Hibernation-specific plasma protein HP-55-like (LOC106580072), Salmo salar [A0A1S3NL72]

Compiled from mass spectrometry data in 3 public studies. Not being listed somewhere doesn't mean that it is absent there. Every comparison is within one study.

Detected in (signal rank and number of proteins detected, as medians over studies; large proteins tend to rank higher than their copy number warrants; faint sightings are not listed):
- blood plasma	no. 64 of 370 (1 study)
- blood serum	no. 98 of 440 (1 study)
- pituitary gland	no. 1800 of 9400 (1 study)
- telencephalon	no. 4000 of 9700 (1 study)
- medulla oblongata	no. 4700 of 9100 (1 study)
- optic tectum	no. 5200 of 9400 (1 study)
- cerebellum	no. 5300 of 9300 (1 study)